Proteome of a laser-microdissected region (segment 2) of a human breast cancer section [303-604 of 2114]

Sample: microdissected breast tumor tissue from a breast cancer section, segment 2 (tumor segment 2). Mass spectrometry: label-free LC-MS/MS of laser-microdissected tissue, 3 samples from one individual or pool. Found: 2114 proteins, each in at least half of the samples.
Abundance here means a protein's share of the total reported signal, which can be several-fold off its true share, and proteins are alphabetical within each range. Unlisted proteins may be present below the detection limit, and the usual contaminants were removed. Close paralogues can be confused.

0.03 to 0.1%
- ABCD3
- ACO2
- ACOX3
- ACTR2
- ADAR
- AEBP1
- AGR2
- ANP32A
- ANXA4
- APEX1
- APOA2
- APOE
- ARCN1
- ARF3/ARF1
- ARPC1B
- ARPC4
- ATP1A1
- ATP2A2
- ATP5PO
- ATP6V1A
- AZGP1
- BLVRA
- CALM3/CALM2/CALM1
- CAPN2
- CAPS
- CAPZA1
- CAPZB
- CAT
- CBX3
- CFH
- CKAP4
- CLU
- COPB1
- COPB2
- COPG1
- CRISPLD1
- CSTB
- CTNND1
- CTSB
- CYRIB
- DARS1
- DDB1
- DDOST
- DDX1
- DDX3X/DDX3Y
- DHX15
- DNPEP
- DPT
- DPYSL3
- ECHS1
- EEF1B2
- EIF2S3/EIF2S3B
- EIF3A
- EIF5A/EIF5AL1/EIF5A2
- EML4
- ERP29
- FAM120A
- FBL
- FH
- FUS
- GBP1
- GC
- GDI1
- GFUS
- GNAI2
- GNB2
- GOT2
- GPD2
- GRHPR
- GSR
- GSTK1
- GSTO1
- GSTP1
- H1-4
- H2AZ2/H2AZ1
- HADHB
- HDGF
- HDLBP
- HINT1
- HMGB1/HMGB1P1
- HNRNPA0
- HNRNPAB
- HNRNPF
- HNRNPUL2
- HSD17B10
- IDH1
- IFIT3
- IGHA1
- IGKC
- ILF2
- IMMT
- KHSRP
- KIF5B
- KPNB1
- LDHB
- LETM1
- LMAN2
- LMNB2
- LTA4H
- MAP4
- MTHFD1
- MUC1
- MYH14
- MYL12A/MYL12B
- MYL9
- MYO1B
- MYOF
- NANS
- NAPA
- NHERF1
- NIBAN2
- NOP56
- NOP58
- NPEPPS
- OAS2
- OTUB1
- PAICS
- PARK7
- PCBP2
- PDCD4
- PDXDC1
- PFKL
- PGLS
- PLIN3
- PML
- PPP1CB
- PRDX3
- PSMA1
- PSMA5
- PSMA6
- PSMA7
- PSMB1
- PSMD3
- PTGES3
- PTMA
- PYGL
- QARS1
- QDPR
- RAB11B/RAB11A
- RAB18
- RAB2A/RAB2B
- RAB7A
- RBMX/RBMXL1
- RHOC
- RPL10A
- RPL11
- RPL12
- RPL13
- RPL15
- RPL18
- RPL23
- RPL23A
- RPL27
- RPL6
- RPL7
- RPL8
- RPLP1
- RPS11
- RPS12
- RPS13
- RPS14
- RPS15A
- RPS16
- RPS19
- RPS2
- RPS5
- RPS6
- RPS7
- RPS9
- RTCB
- S100A11
- SAMHD1
- SEC22B
- SEC23B
- SEC31A
- SERPINB1
- SERPINF1
- SLC25A24
- SLC25A3
- SND1
- SPTAN1
- SRSF1
- SSB
- SUB1
- SYNCRIP
- TAGLN
- THBS2
- TJP2
- TMED10
- TMEM205
- TPM1
- TPM4
- TPP1
- TTLL12
- TXN
- TXNDC5
- UBE2N
- UBR4
- UQCRC2
- USP5
- XRCC5

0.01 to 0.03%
- ACADVL
- AHSG
- ANXA7
- AP1B1
- APEH
- ARHGAP1
- ATP2A3
- ATP5F1C
- ATP5PD
- BCAM
- BCAP31
- CCAR2
- CIRBP
- CORO1A
- CP
- CPNE3
- CYB5R3
- DECR1
- DNAJB1
- DPP3
- EFHD2
- EIF2AK2
- EIF2S1
- EIF3B
- ERGIC1
- G3BP1
- GFPT1
- HACD3
- HECTD1
- HNRNPH2
- HSPA2
- HSPG2
- IARS1
- IARS2
- LRBA
- LRRC59
- NAMPT
- NAP1L4
- NAPRT
- NAXE
- NDUFS1
- NME3
- NUCB2
- OLA1
- PCM1
- PCYOX1
- PGD
- POF1B
- PPA1
- PREX1
- PSMA2
- PSMA3
- PSMB8
- PSMC1
- PSMC3
- PSMC5
- PSMC6
- PSMD1
- PSMD11
- PSMD2
- PSMD6
- RAD23B
- REEP5
- RO60
- RPL10
- RPL14
- RPL17
- RPL18A
- RPL22
- RPL27A
- RPL3
- RPL9
- RPN2
- RPS17
- RPS20
- RTN4
- RUVBL1
- RUVBL2
- S100A4
- S100A6
- SCP2
- SEPTIN2
- SEPTIN7
- SF3B3
- SLC12A2
- SNX2
- SOD2
- SRSF7
- ST13/ST13P4/ST13P5
- STARD10
- STXBP2
- SUMO1/SUMO1P1
- TMED7/TICAM2
- TTR
- TUBA1C
- UQCRC1
- USO1
- VARS1
- WARS1
- XPO1
- YWHAG